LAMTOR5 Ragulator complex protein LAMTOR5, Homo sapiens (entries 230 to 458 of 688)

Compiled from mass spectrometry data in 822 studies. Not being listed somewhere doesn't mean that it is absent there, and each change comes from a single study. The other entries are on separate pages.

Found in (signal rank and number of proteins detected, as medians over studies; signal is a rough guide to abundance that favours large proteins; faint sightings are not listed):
  jejunal mucosa: #2100 of 6400 (1 study)
  SKM-1 cells: #2000 of 6000 (1 study)
  blood platelets: #1500 of 3200 (3 studies, 1100 to 2200)
  786-O cells: #1200 of 2200 (1 study)
  OPM-2 cells: #2400 of 8100 (1 study)
  ACHN cells: #1600 of 3400 (1 study)
  induced regulatory T cells: #1600 of 3500 (1 study)
  memory T cells: #2000 of 5500 (1 study)
  OCI-AML3 cells: #1800 of 4300 (3 studies, 1200 to 1800)
  U937 cells: #2000 of 5400 (4 studies, 1600 to 3100)
  hepatocytes: #1700 of 3700 (2 studies, 1400 to 1900)
  cortical organoids: #1900 of 4900 (1 study)
  SK-N-BE(2) cells: #2000 of 5600 (1 study)
  HL-60 cells: #2000 of 5500 (4 studies, 320 to 4000)
  A431/CCKBR cells: #1600 of 3500 (1 study)
  ovarian tumor: #2400 of 7300 (3 studies, 1200 to 3200)
  HPAF-II cells: #1900 of 4900 (1 study)
  skull bone marrow: #1800 of 4300 (1 study)
  HFFF-TERT fibroblasts (Homo sapiens with human cytomegalovirus): #2400 of 7300 (1 study)
  gastric cancer cell lines: #2400 of 7500 (1 study)
  colon organoids: #1900 of 4800 (2 studies, 1200 to 2600)
  colon mucosa: #1700 of 4000 (2 studies, 1300 to 2200)
  SK-MEL-239 cells: #1900 of 4700 (1 study)
  iPSC-derived retinal pigment epithelium: #2400 of 7600 (1 study)
  temporal lobe: #1700 of 3800 (1 study)
  adipose tissue mast cells: #1500 of 3000 (1 study)
  prostate cancer cells: #2600 of 8400 (2 studies, 1700 to 3400)
  SK-N-SH cells (Homo sapiens with Japanese encephalitis virus): #1600 of 3200 (1 study)
  HaCaT cells: #2300 of 6600 (5 studies, 1200 to 3500)
  HepG2 cells: #2200 of 6200 (11 studies, middle half 1900 to 3200)
  Huh7 cells: #2400 of 7300 (8 studies, middle half 1400 to 3700)
  glioma stem cells: #2600 of 8500 (2 studies, 910 to 4300)
  THP-1 cells: #1900 of 4400 (9 studies, middle half 1200 to 2200)
  white blood cells: #1300 of 2100 (2 studies, 250 to 2400)
  left ventricle: #1900 of 4700 (4 studies, 1200 to 2300)
  colorectal cancer organoids: #2200 of 6200 (3 studies, 960 to 3300)
  peripheral blood leukemia cells: #2100 of 5600 (3 studies, 1500 to 2500)
  LP-1 cells: #2600 of 8100 (1 study)
  pancreatic tumor: #2500 of 7600 (3 studies, 1700 to 3500)
  WM239A cells: #2400 of 7200 (1 study)
  cardiac organoids: #2100 of 5200 (2 studies, 1700 to 2500)
  cholangiocytes: #2500 of 7500 (1 study)
  bone marrow leukemic blasts: #1300 of 2200 (1 study)
  SKOV3-IP1 cells: #2300 of 6300 (1 study)
  DLD-1 cells: #1900 of 4200 (6 studies, 1200 to 3200)
  glioblastoma cells: #2300 of 6400 (5 studies, 940 to 4400)
  Huh-7 Lunet cells: #1500 of 2700 (1 study)
  cerebral organoids: #2400 of 6800 (5 studies, 1500 to 3100)
  N/TERT-1 keratinocytes: #2400 of 6900 (1 study)
  H460 cells: #2000 of 4800 (2 studies, 950 to 3100)
  SCaBER cells: #2200 of 5400 (1 study)
  HFE145 cells: #1400 of 2400 (1 study)
  BE(2)-C cells: #1700 of 3500 (1 study)
  T cells: #1600 of 3000 (3 studies, 1200 to 2400)
  ERα-CALUX cells: #2000 of 4700 (1 study)
  HPDE cells: #1500 of 2500 (1 study)
  A375 cells: #2300 of 6000 (9 studies, middle half 1500 to 3000)
  iPS cells: #1900 of 4300 (3 studies, 1900 to 2400)
  NUGC-4 cells: #1400 of 2300 (1 study)
  EOL-1 cells: #2300 of 5900 (1 study)
  lymphoma cell lines: #2800 of 9100 (1 study)
  H9 embryonic stem cells: #2000 of 4600 (1 study)
  MEL202 R625G-DEG cells: #2700 of 7900 (1 study)
  HaCaT cells (Homo sapiens with Human alphaherpesvirus 1): #2400 of 6600 (1 study)
  HSC-6 cells: #1700 of 3200 (1 study)
  HEL92.1.7 cells: #2300 of 5800 (1 study)
  Ramos cells: #2400 of 6600 (3 studies, 1200 to 4100)
  KG-1 cells: #2300 of 6000 (1 study)
  OVSAHO cells: #2100 of 5000 (1 study)
  umbilical cord blood: #1400 of 2200 (1 study)
  pluripotent stem cell-derived neurons: #1900 of 4100 (1 study)
  RS4;11 cells: #2300 of 5800 (1 study)
  KMS-34 cells: #2100 of 4700 (1 study)
  K562 cells: #2400 of 5900 (15 studies, middle half 1600 to 3200)
  Hs 766T cells: #1600 of 2700 (1 study)
  HCT116 cells: #2100 of 4700 (26 studies, middle half 1700 to 2800)
  ME-1 cells: #2300 of 5800 (1 study)
  appendix: #1400 of 2000 (1 study)
  MCF7-TR cells: #1700 of 3100 (1 study)
  SK-N-BE(2) cells (Homo sapiens with Human alphaherpesvirus 3): #2300 of 5600 (1 study)
  skin fibroblasts: #2100 of 4500 (6 studies, 690 to 3500)
  HMy2.C1R cells: #2700 of 7700 (1 study)
  SaOS-2 cells: #2300 of 5400 (2 studies, 340 to 4200)
  glioblastoma tumor: #1700 of 3100 (1 study)
  RPTEC/TERT1 cells: #1800 of 3300 (2 studies, 1600 to 2000)
  cancer-associated fibroblasts: #2500 of 6400 (1 study)
  macrophages: #1900 of 3900 (1 study)
  mesenchymal stem cells: #2500 of 6300 (3 studies, 1500 to 2700)
  Caki-2 cells: #1800 of 3300 (1 study)
  iPSC-derived neuronal cells: #2700 of 7600 (1 study)
  naive T cells: #2300 of 5400 (1 study)
  Capan-2 cells: #1500 of 2400 (3 studies, 1400 to 1600)
  iPSC-derived microglia: #2100 of 4300 (2 studies, 370 to 3700)
  right atrium: #2300 of 5300 (1 study)
  Ewing sarcoma cells: #2700 of 7300 (1 study)
  CFPAC-1 cells: #1500 of 2300 (1 study)
  infrarenal aorta: #1500 of 2300 (1 study)
  liver: #2200 of 4800 (10 studies, middle half 1700 to 3100)
  OV81.2 cells: #2700 of 7200 (1 study)
  A549 cells (Homo sapiens with Influenza A virus): #3000 of 8800 (2 studies, 1700 to 4300)
  H226 cells: #1800 of 3100 (1 study)
  ALL-SIL cells: #1800 of 3300 (1 study)
  colon goblet cells: #2600 of 6800 (1 study)
  peripheral blood mononuclear cells: #2500 of 6100 (4 studies, 840 to 4100)
  SK-N-SH cells (Homo sapiens with West Nile virus): #1800 of 3200 (1 study)
  breast tumor: #2300 of 4900 (1 study)
  K029A cells: #2600 of 6300 (1 study)
  SUM159PT cells: #2400 of 5500 (3 studies, 1900 to 4700)
  SUP-T1 cells: #1800 of 3100 (1 study)
  RH36 cells: #2100 of 4300 (1 study)
  MelJuSo cells: #2700 of 6700 (1 study)
  cancer cell lines: #2700 of 6900 (2 studies, 2500 to 3000)
  telencephalic organoids: #2500 of 5900 (1 study)
  olfactory neuroepithelial cells: #1800 of 2900 (1 study)
  brain: #2200 of 4500 (2 studies, 2000 to 2400)
  colorectal adenoma: #2400 of 5200 (2 studies, 1300 to 3500)
  COR-L24 cells: #3100 of 8500 (1 study)
  HFFF-TERT fibroblasts (Homo sapiens with Human betaherpesvirus 5): #2900 of 7800 (1 study)
  esophageal epithelium: #1700 of 2500 (1 study)
  HSB-2 cells: #1900 of 3300 (1 study)
  thymus: #1900 of 3100 (1 study)
  iPSC-derived cardiac cells: #2800 of 6800 (1 study)
  cerebellum: #1900 of 3300 (3 studies, 1700 to 2200)
  LOUCY cells: #2000 of 3600 (1 study)
  JeKo-1 cells: #2500 of 5500 (1 study)
  meninges: #1900 of 3100 (1 study)
  SW480 cells: #3100 of 8200 (4 studies, 850 to 4600)
  RPMI-8226 cells: #2700 of 6200 (2 studies)
  lung microvascular endothelial cells: #2300 of 4600 (1 study)
  A-498 cells: #2500 of 5300 (2 studies, 1500 to 3600)
  A2780 cells: #2700 of 6100 (4 studies, 720 to 3300)
  transplanted colon organoids: #2800 of 6700 (1 study)
  SW48 cells: #2000 of 3400 (1 study)
  pluripotent stem cells: #2600 of 5600 (1 study)
  brain microvascular endothelial cells: #2400 of 4900 (3 studies, 1400 to 3000)
  SNU-C5 cells (Homo sapiens with Escherichia coli): #3300 of 9100 (1 study)
  jejunal enterocytes: #2700 of 6200 (1 study)
  soleus muscle: #2600 of 5800 (1 study)
  NCI-H23 cells: #2700 of 6100 (2 studies, 1700 to 3700)
  NCI-H838 cells: #2000 of 3100 (1 study)
  SK-OV-3 cells: #1900 of 2900 (5 studies, 390 to 3300)
  PEER cells: #2000 of 3400 (1 study)
  cerebral cortex: #2600 of 5600 (3 studies, 1800 to 3700)
  293T cells: #2600 of 5400 (2 studies, 1300 to 3900)
  heart left ventricle: #2900 of 6800 (2 studies, 2400 to 3300)
  urinary bladder: #2400 of 4600 (1 study)
  KARPAS-45 cells: #2000 of 3400 (1 study)
  AC16 cells: #2800 of 6500 (2 studies, 2200 to 3500)
  hepatic progenitor cells: #2100 of 3400 (1 study)
  low-density neutrophils: #2000 of 3200 (1 study)
  HAP1 cells: #3000 of 7000 (8 studies, middle half 1500 to 4100)
  cytotrophoblast progenitor cells: #1900 of 2900 (1 study)
  lung tumor: #2300 of 4100 (4 studies, 1900 to 2700)
  NLF cells: #2100 of 3600 (1 study)
  CD8+ T cells: #1800 of 2600 (1 study)
  HPB-ALL cells: #2000 of 3200 (1 study)
  BT-20 cells: #2800 of 6000 (2 studies, 470 to 5100)
  left atrium: #2600 of 5300 (1 study)
  neuroblastoma cells: #2200 of 3800 (1 study)
  foreskin fibroblasts: #2000 of 3000 (3 studies, 1000 to 5400)
  NIH:OVCAR-3 cells: #2500 of 4900 (1 study)
  Tig120 fibroblasts: #2100 of 3500 (1 study)
  SK-MEL-2 cells: #2900 of 6600 (1 study)
  MEG-01 cells: #3100 of 7300 (2 studies, 1400 to 4800)
  BJ-5ta cells: #2900 of 6400 (1 study)
  U1 cells (Homo sapiens with Human immunodeficiency virus 1): #2900 of 6400 (1 study)
  AGS cells: #2600 of 5300 (3 studies, 2400 to 3600)
  MKL-1 cells (Homo sapiens with Merkel cell polyomavirus): #2300 of 3900 (1 study)
  H4 neuroglioma cells: #2100 of 3500 (1 study)
  lung adenocarcinoma cells: #3100 of 7100 (2 studies, 2500 to 3600)
  hepatocyte spheroids: #2100 of 3200 (1 study)
  Caki-1 cells: #2100 of 3400 (1 study)
  MCF7 and T47D cells: #3200 of 7400 (1 study)
  T-ALL cells: #3200 of 7500 (1 study)
  MRC-5 cells: #2600 of 4700 (2 studies, 1100 to 4000)
  proximal tubular epithelial cells: #3000 of 6400 (1 study)
  RCC4 cells: #3000 of 6300 (1 study)
  PC-3 cells: #3100 of 6900 (7 studies, 1800 to 6100)
  MDA-MB-231 cells: #2400 of 4000 (11 studies, middle half 1800 to 2900)
  CCRF-CEM cells: #2300 of 3600 (1 study)
  H1299 cells: #2900 of 5900 (2 studies, 2100 to 3700)
  1BR3-hTERT cells: #3200 of 7400 (1 study)
  frontal cortex: #2200 of 3300 (1 study)
  pancreatic tumor epithelium: #2100 of 3200 (1 study)
  intestinal epithelial cell monolayers: #2800 of 5500 (1 study)
  KURAMOCHI cells: #2700 of 5100 (1 study)
  CD4+CCR6+ T cells: #2700 of 5000 (1 study)
  NCI-H2030 cells: #3100 of 6500 (2 studies, 2200 to 3900)
  esophagus: #3000 of 6000 (1 study)
  ABC-1 cells: #2200 of 3300 (1 study)
  HSMM-C3 cells: #2500 of 4100 (1 study)
  ECRF24 cells: #2200 of 3300 (1 study)
  CD34+ bone marrow cells: #2500 of 4100 (1 study)
  VCaP cells: #3100 of 6300 (2 studies, 1400 to 4800)
  MOLT-16 cells: #2200 of 3400 (1 study)
  A431 cells: #3000 of 6200 (2 studies, 2500 to 3600)
  hippocampus: #2600 of 4500 (2 studies, 2500 to 2700)
  Caco-2 cells: #2700 of 5000 (2 studies, 1300 to 4200)
  LNCaP AI cells: #3200 of 6700 (1 study)
  SK-HEP-1 cells: #2400 of 3600 (1 study)
  ARPE-19 cells: #3200 of 6600 (2 studies, 2100 to 4300)
  A549 cells: #3100 of 6200 (19 studies, middle half 1700 to 3600)
  Expi293F cells: #2300 of 3400 (1 study)
  carotid atherosclerotic plaque: #2600 of 4400 (1 study)
  RC-K8 cells: #3500 of 7800 (1 study)
  EA.hy926 cells: #3500 of 7900 (2 studies, 1800 to 5200)
  IGROV1 cells: #2800 of 5200 (1 study)
  LS180 cells: #4100 of 11000 (1 study)
  JHOC-5 cells: #3300 of 6900 (2 studies, 2000 to 4600)
  GAMG cells: #3300 of 7000 (2 studies, 2600 to 4000)
  P12-ICHIKAWA cells: #2300 of 3300 (1 study)
  OCI-Ly1 cells: #3500 of 7900 (1 study)
  HPAC cells: #3100 of 6100 (1 study)
  SNU-C5 cells: #3600 of 8000 (1 study)
  ovarian clear cell carcinoma cells: #3100 of 6100 (1 study)
  PeTa cells: #2400 of 3700 (1 study)
  SW480 and SW620 cells: #2400 of 3700 (1 study)
  iPSC-derived neural cells: #3700 of 8300 (1 study)
  breast: #3500 of 7300 (1 study)
  WaGa cells (Homo sapiens with Merkel cell polyomavirus): #2700 of 4200 (1 study)
  patient-derived glioblastoma cells: #2600 of 4100 (1 study)
  BT-474 cells: #3200 of 6100 (3 studies, 1300 to 3800)
  fibroblasts: #2800 of 4700 (3 studies, 2400 to 4300)
  HFFF-TERT fibroblasts: #3400 of 6900 (2 studies, 3000 to 3900)
  NALM-6 cells: #3800 of 8100 (1 study)
  A549-hACE2 cells: #3400 of 6700 (1 study)
  1321N1 cells: #4300 of 11000 (1 study)
  SU.86.86 cells: #3700 of 7900 (1 study)
  CaOV3 cells: #3000 of 5000 (1 study)